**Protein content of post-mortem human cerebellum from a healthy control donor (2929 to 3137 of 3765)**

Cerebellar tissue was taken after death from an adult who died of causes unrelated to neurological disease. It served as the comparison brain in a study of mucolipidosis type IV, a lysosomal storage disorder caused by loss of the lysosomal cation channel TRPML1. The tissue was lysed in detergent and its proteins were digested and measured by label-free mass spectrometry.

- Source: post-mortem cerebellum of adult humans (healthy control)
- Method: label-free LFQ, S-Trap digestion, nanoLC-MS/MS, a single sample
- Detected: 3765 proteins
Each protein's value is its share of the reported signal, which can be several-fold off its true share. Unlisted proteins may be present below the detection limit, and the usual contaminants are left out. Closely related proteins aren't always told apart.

| rank | gene | description | share (ppm) |
| --- | --- | --- | --- |
| 2929 | DIAPH1 | Protein diaphanous homolog 1 | 10 |
| 2930 | AGPAT5 | 1-acyl-sn-glycerol-3-phosphate acyltransferase epsilon | 10 |
| 2931 | RPRD2 | Regulation of nuclear pre-mRNA domain-containing protein 2 | 10 |
| 2932 | SRSF6 | Serine/arginine-rich splicing factor 6 | 10 |
| 2933 | RBM22 | Pre-mRNA-splicing factor RBM22 | 10 |
| 2934 | ASAP2 | Arf-GAP with SH3 domain, ANK repeat and PH domain-containing protein 2 | 10 |
| 2935 | COPG2 | Coatomer subunit gamma-2 | 10 |
| 2936 | SLC35F6 | Solute carrier family 35 member F6 | 10 |
| 2937 | GMDS | GDP-mannose 4,6 dehydratase | 10 |
| 2938 | ELMOD1 | ELMO domain-containing protein 1 | 10 |
| 2939 | PIN4 | Peptidyl-prolyl cis-trans isomerase NIMA-interacting 4 | 10 |
| 2940 | ARPIN | Arpin | 10 |
| 2941 | OTUD7B | OTU domain-containing protein 7B | 10 |
| 2942 | OLFM1 | Noelin | 10 |
| 2943 | SEC61A2/SEC61A1 | Protein transport protein Sec61 subunit alpha isoform 2 | 10 |
| 2944 | SPR | Sepiapterin reductase | 10 |
| 2945 | TNPO3 | Transportin-3 | 10 |
| 2946 | SLC20A2 | Sodium-dependent phosphate transporter 2 | 10 |
| 2947 | MRPS25 | Small ribosomal subunit protein mS25 | 10 |
| 2948 | KCNQ2 | Potassium voltage-gated channel subfamily KQT member 2 | 10 |
| 2949 | SNX9 | Sorting nexin-9 | 10 |
| 2950 | CALCOCO1 | Calcium-binding and coiled-coil domain-containing protein 1 | 10 |
| 2951 | ABHD17B | Alpha/beta hydrolase domain-containing protein 17B | 10 |
| 2952 | ZW10 | Centromere/kinetochore protein zw10 homolog | 9.9 |
| 2953 | ALKBH5 | RNA demethylase ALKBH5 | 9.9 |
| 2954 | AP3M1 | AP-3 complex subunit mu-1 | 9.9 |
| 2955 | AFDN | Afadin | 9.9 |
| 2956 | RNMT | mRNA cap guanine-N(7) methyltransferase | 9.9 |
| 2957 | SLC30A9 | Proton-coupled zinc antiporter SLC30A9, mitochondrial | 9.9 |
| 2958 | SACS | Sacsin | 9.8 |
| 2959 | EPHA4 | Ephrin type-A receptor 4 | 9.8 |
| 2960 | NT5DC3 | 5'-nucleotidase domain-containing protein 3 | 9.8 |
| 2961 | PTPRE | Receptor-type tyrosine-protein phosphatase epsilon | 9.8 |
| 2962 | ATP6V1G1 | V-type proton ATPase subunit G 1 | 9.8 |
| 2963 | CSPG5 | Chondroitin sulfate proteoglycan 5 | 9.8 |
| 2964 | HLA-A | HLA class I histocompatibility antigen, A alpha chain | 9.8 |
| 2965 | DDX42 | ATP-dependent RNA helicase DDX42 | 9.8 |
| 2966 | GSTZ1 | Maleylacetoacetate isomerase | 9.8 |
| 2967 | UFL1 | E3 UFM1-protein ligase 1 | 9.8 |
| 2968 | RPS6KA4 | Ribosomal protein S6 kinase alpha-4 | 9.8 |
| 2969 | LRRCC1 | Leucine-rich repeat and coiled-coil domain-containing protein 1 | 9.7 |
| 2970 | CHCHD2/CHCHD2P9 | Coiled-coil-helix-coiled-coil-helix domain-containing protein 2 | 9.7 |
| 2971 | RAB3B | Ras-related protein Rab-3B | 9.7 |
| 2972 | PKP2 | Plakophilin-2 | 9.7 |
| 2973 | TSC22D4 | TSC22 domain family protein 4 | 9.7 |
| 2974 | NFIB | Nuclear factor 1 B-type | 9.7 |
| 2975 | ATAD3B | ATPase family AAA domain-containing protein 3B | 9.7 |
| 2976 | FAIM2 | Protein lifeguard 2 | 9.7 |
| 2977 | FAM120B | Constitutive coactivator of peroxisome proliferator-activated receptor gamma | 9.7 |
| 2978 | HHATL | Protein-cysteine N-palmitoyltransferase HHAT-like protein | 9.7 |
| 2979 | CALCRL | Calcitonin gene-related peptide type 1 receptor | 9.6 |
| 2980 | AMPD3 | AMP deaminase 3 | 9.6 |
| 2981 | MOGS | Mannosyl-oligosaccharide glucosidase | 9.6 |
| 2982 | BCKDHB | 2-oxoisovalerate dehydrogenase subunit beta, mitochondrial | 9.6 |
| 2983 | CP | Ceruloplasmin | 9.6 |
| 2984 | UBQLN4 | Ubiquilin-4 | 9.6 |
| 2985 | ABHD6 | Monoacylglycerol lipase ABHD6 | 9.6 |
| 2986 | MEF2D | Myocyte-specific enhancer factor 2D | 9.5 |
| 2987 | F3 | Tissue factor | 9.5 |
| 2988 | DHRS4/DHRS4L2 | Dehydrogenase/reductase SDR family member 4 | 9.5 |
| 2989 | APBB1 | Amyloid beta precursor protein binding family B member 1 | 9.5 |
| 2990 | YES1 | Tyrosine-protein kinase Yes | 9.5 |
| 2991 | TNS3 | Tensin-3 | 9.5 |
| 2992 | SEH1L | Nucleoporin SEH1 | 9.5 |
| 2993 | S100A8 | Protein S100-A8 | 9.5 |
| 2994 | TBC1D9B | TBC1 domain family member 9B | 9.5 |
| 2995 | ACHE | Acetylcholinesterase | 9.4 |
| 2996 | CTPS2 | CTP synthase 2 | 9.4 |
| 2997 | ATG3 | Ubiquitin-like-conjugating enzyme ATG3 | 9.4 |
| 2998 | HMGCL | Hydroxymethylglutaryl-CoA lyase, mitochondrial | 9.4 |
| 2999 | AVL9 | Late secretory pathway protein AVL9 homolog | 9.4 |
| 3000 | SARM1 | NAD(+) hydrolase SARM1 | 9.4 |
| 3001 | WASHC5 | WASH complex subunit 5 | 9.4 |
| 3002 | PRKCD | Protein kinase C delta type | 9.4 |
| 3003 | ARIH1 | E3 ubiquitin-protein ligase ARIH1 | 9.4 |
| 3004 | TRAPPC9 | Trafficking protein particle complex subunit 9 | 9.4 |
| 3005 | GOSR2 | Golgi SNAP receptor complex member 2 | 9.4 |
| 3006 | KIAA1549L | UPF0606 protein KIAA1549L | 9.3 |
| 3007 | RAD21 | Double-strand-break repair protein rad21 homolog | 9.3 |
| 3008 | BECN1 | Beclin-1 | 9.3 |
| 3009 | NCOA5 | Nuclear receptor coactivator 5 | 9.3 |
| 3010 | ITPK1 | Inositol-tetrakisphosphate 1-kinase | 9.3 |
| 3011 | RBBP9 | Serine hydrolase RBBP9 | 9.3 |
| 3012 | PPP4R3A | Serine/threonine-protein phosphatase 4 regulatory subunit 3A | 9.3 |
| 3013 | GCLM | Glutamate--cysteine ligase regulatory subunit | 9.3 |
| 3014 | GMPPA | Mannose-1-phosphate guanylyltransferase regulatory subunit alpha | 9.2 |
| 3015 | STAU1 | Double-stranded RNA-binding protein Staufen homolog 1 | 9.2 |
| 3016 | KIAA1191 | Putative monooxygenase p33MONOX | 9.2 |
| 3017 | ELP2 | Elongator complex protein 2 | 9.2 |
| 3018 | GNB4 | Guanine nucleotide-binding protein subunit beta-4 | 9.2 |
| 3019 | SORCS2 | VPS10 domain-containing receptor SorCS2 | 9.2 |
| 3020 | SLC35A4 | SLC35A4 upstream open reading frame protein | 9.1 |
| 3021 | UBE3C | Ubiquitin-protein ligase E3C | 9.1 |
| 3022 | RAB31 | Ras-related protein Rab-31 | 9.1 |
| 3023 | TTC38 | Tetratricopeptide repeat protein 38 | 9.1 |
| 3024 | SFXN4 | Sideroflexin-4 | 9.1 |
| 3025 | PRMT8 | Protein arginine N-methyltransferase 8 | 9.1 |
| 3026 | KIAA1549 | UPF0606 protein KIAA1549 | 9.1 |
| 3027 | MTAP | S-methyl-5'-thioadenosine phosphorylase | 9.1 |
| 3028 | CETN2 | Centrin-2 | 9 |
| 3029 | SRP19 | Signal recognition particle 19 kDa protein | 9 |
| 3030 | CTNNA1 | Catenin alpha-1 | 9 |
| 3031 | TM9SF3 | Transmembrane 9 superfamily member 3 | 9 |
| 3032 | TCF25 | Ribosome quality control complex subunit TCF25 | 9 |
| 3033 | STT3B | Dolichyl-diphosphooligosaccharide--protein glycosyltransferase subunit STT3B | 9 |
| 3034 | RRM2B | Ribonucleoside-diphosphate reductase subunit M2 B | 9 |
| 3035 | AGTPBP1 | Cytosolic carboxypeptidase 1 | 9 |
| 3036 | SULT4A1 | Sulfotransferase 4A1 | 9 |
| 3037 | LMO7 | LIM domain only protein 7 | 8.9 |
| 3038 | PPP1R8 | Nuclear inhibitor of protein phosphatase 1 | 8.9 |
| 3039 | THTPA | Thiamine-triphosphatase | 8.9 |
| 3040 | RUNDC3A | RUN domain-containing protein 3A | 8.9 |
| 3041 | B2M | Beta-2-microglobulin | 8.9 |
| 3042 | PPFIA1 | Liprin-alpha-1 | 8.9 |
| 3043 | PIGT | GPI-anchor transamidase component PIGT | 8.9 |
| 3044 | CCDC127 | Coiled-coil domain-containing protein 127 | 8.9 |
| 3045 | NUP107 | Nuclear pore complex protein Nup107 | 8.9 |
| 3046 | DLGAP3 | Disks large-associated protein 3 | 8.9 |
| 3047 | TGOLN2 | Trans-Golgi network integral membrane protein 2 | 8.9 |
| 3048 | ELP1 | Elongator complex protein 1 | 8.8 |
| 3049 | UBE3B | Ubiquitin-protein ligase E3B | 8.8 |
| 3050 | VPS35L | VPS35 endosomal protein-sorting factor-like | 8.8 |
| 3051 | SUPV3L1 | ATP-dependent RNA helicase SUPV3L1, mitochondrial | 8.8 |
| 3052 | ADRM1 | Proteasomal ubiquitin receptor ADRM1 | 8.8 |
| 3053 | WIPF2 | WAS/WASL-interacting protein family member 2 | 8.8 |
| 3054 | WDR20 | WD repeat-containing protein 20 | 8.8 |
| 3055 | SDF2 | Stromal cell-derived factor 2 | 8.8 |
| 3056 | HDDC3 | Guanosine-3',5'-bis(diphosphate) 3'-pyrophosphohydrolase MESH1 | 8.8 |
| 3057 | OSGEP | tRNA N6-adenosine threonylcarbamoyltransferase | 8.8 |
| 3058 | ADH1A/ADH1B/ADH1C | Alcohol dehydrogenase 1A | 8.7 |
| 3059 | IGSF9B | Protein turtle homolog B | 8.7 |
| 3060 | SMARCA5 | SWI/SNF-related matrix-associated actin-dependent regulator of chromatin subfamily A member 5 | 8.7 |
| 3061 | CPM | Carboxypeptidase M | 8.7 |
| 3062 | USP24 | Ubiquitin carboxyl-terminal hydrolase 24 | 8.7 |
| 3063 | GHDC | GH3 domain-containing protein | 8.7 |
| 3064 | UBA5 | Ubiquitin-like modifier-activating enzyme 5 | 8.7 |
| 3065 | CRYZL1 | Quinone oxidoreductase-like protein 1 | 8.7 |
| 3066 | RETREG3 | Reticulophagy regulator 3 | 8.7 |
| 3067 | RNF20 | E3 ubiquitin-protein ligase BRE1A | 8.7 |
| 3068 | SNPH | Syntaphilin | 8.6 |
| 3069 | STX5 | Syntaxin-5 | 8.6 |
| 3070 | TRAPPC1 | Trafficking protein particle complex subunit 1 | 8.6 |
| 3071 | CTTNBP2 | Cortactin-binding protein 2 | 8.6 |
| 3072 | DGKB | Diacylglycerol kinase beta | 8.5 |
| 3073 | PRCC | Proline-rich protein PRCC | 8.5 |
| 3074 | TMED4 | Transmembrane emp24 domain-containing protein 4 | 8.5 |
| 3075 | NOVA2 | RNA-binding protein Nova-2 | 8.5 |
| 3076 | AARS2 | Alanine--tRNA ligase, mitochondrial | 8.5 |
| 3077 | ARHGEF10L | Rho guanine nucleotide exchange factor 10-like protein | 8.5 |
| 3078 | GALE | UDP-glucose 4-epimerase | 8.5 |
| 3079 | EMC7 | Endoplasmic reticulum membrane protein complex subunit 7 | 8.5 |
| 3080 | EIF2B3 | Translation initiation factor eIF2B subunit gamma | 8.5 |
| 3081 | STX6 | Syntaxin-6 | 8.5 |
| 3082 | NUDT2 | Bis(5'-nucleosyl)-tetraphosphatase [asymmetrical] | 8.5 |
| 3083 | HSPB6 | Heat shock protein beta-6 | 8.4 |
| 3084 | MFSD4A | Major facilitator superfamily domain-containing protein 4A | 8.4 |
| 3085 | TRAPPC3 | Trafficking protein particle complex subunit 3 | 8.4 |
| 3086 | NAP1L1 | Nucleosome assembly protein 1-like 1 | 8.4 |
| 3087 | ARFGEF1 | Brefeldin A-inhibited guanine nucleotide-exchange protein 1 | 8.3 |
| 3088 | RAB15 | Ras-related protein Rab-15 | 8.3 |
| 3089 | SERINC1 | Serine incorporator 1 | 8.3 |
| 3090 | TRMT10C | tRNA methyltransferase 10 homolog C | 8.3 |
| 3091 | GBA2 | Non-lysosomal glucosylceramidase | 8.3 |
| 3092 | GFER | FAD-linked sulfhydryl oxidase ALR | 8.3 |
| 3093 | SBK1 | Serine/threonine-protein kinase SBK1 | 8.3 |
| 3094 | NAPRT | Nicotinate phosphoribosyltransferase | 8.3 |
| 3095 | DYRK1A | Dual specificity tyrosine-phosphorylation-regulated kinase 1A | 8.3 |
| 3096 | DHCR7 | 7-dehydrocholesterol reductase | 8.3 |
| 3097 | YARS2 | Tyrosine--tRNA ligase, mitochondrial | 8.3 |
| 3098 | CSNK1E | Casein kinase I isoform epsilon | 8.3 |
| 3099 | NAA10 | N-alpha-acetyltransferase 10 | 8.3 |
| 3100 | ADNP | Activity-dependent neuroprotector homeobox protein | 8.3 |
| 3101 | MYL1/MYL3 | Myosin light chain 1/3, skeletal muscle isoform | 8.3 |
| 3102 | GOLGA2 | Golgin subfamily A member 2 | 8.3 |
| 3103 | RAB13 | Ras-related protein Rab-13 | 8.2 |
| 3104 | TERF2 | Telomeric repeat-binding factor 2 | 8.2 |
| 3105 | NTRK2 | BDNF/NT-3 growth factors receptor | 8.2 |
| 3106 | KCNMA1 | Calcium-activated potassium channel subunit alpha-1 | 8.2 |
| 3107 | IGSF1 | Immunoglobulin superfamily member 1 | 8.2 |
| 3108 | TMEM70 | Transmembrane protein 70, mitochondrial | 8.2 |
| 3109 | SULT1A2/SULT1A1/SULT1A4/… | Sulfotransferase 1A2 | 8.2 |
| 3110 | AIF1L | Allograft inflammatory factor 1-like | 8.2 |
| 3111 | RELN | Reelin | 8.2 |
| 3112 | MTMR1 | Phosphatidylinositol-3-phosphate phosphatase MTMR1 | 8.2 |
| 3113 | GRSF1 | G-rich sequence factor 1 | 8.2 |
| 3114 | EIF2A | Eukaryotic translation initiation factor 2A | 8.1 |
| 3115 | IGLC3/IGLC2/IGLC6 | Immunoglobulin lambda constant 3 | 8.1 |
| 3116 | NUP155 | Nuclear pore complex protein Nup155 | 8.1 |
| 3117 | KIT | Mast/stem cell growth factor receptor Kit | 8.1 |
| 3118 | FAM210A | Protein FAM210A | 8.1 |
| 3119 | ARMC8 | Armadillo repeat-containing protein 8 | 8.1 |
| 3120 | ZZEF1 | Zinc finger ZZ-type and EF-hand domain-containing protein 1 | 8 |
| 3121 | EEFSEC | Selenocysteine-specific elongation factor | 8 |
| 3122 | TXNDC12 | Thioredoxin domain-containing protein 12 | 8 |
| 3123 | HEXA | Beta-hexosaminidase subunit alpha | 8 |
| 3124 | GNS | N-acetylglucosamine-6-sulfatase | 8 |
| 3125 | TSC22D1 | TSC22 domain family protein 1 | 8 |
| 3126 | RBKS | Ribokinase | 8 |
| 3127 | TAMM41 | Phosphatidate cytidylyltransferase, mitochondrial | 7.9 |
| 3128 | TRAPPC5 | Trafficking protein particle complex subunit 5 | 7.9 |
| 3129 | SLC27A1 | Long-chain fatty acid transport protein 1 | 7.9 |
| 3130 | LSM12 | Protein LSM12 | 7.9 |
| 3131 | PARS2 | Probable proline--tRNA ligase, mitochondrial | 7.9 |
| 3132 | NRBP2 | Nuclear receptor-binding protein 2 | 7.8 |
| 3133 | CTPS1 | CTP synthase 1 | 7.8 |
| 3134 | AGAP1 | Arf-GAP with GTPase, ANK repeat and PH domain-containing protein 1 | 7.8 |
| 3135 | NAT8L | N-acetylaspartate synthetase | 7.8 |
| 3136 | IDI1 | Isopentenyl-diphosphate Delta-isomerase 1 | 7.8 |
| 3137 | TBC1D4 | TBC1 domain family member 4 | 7.8 |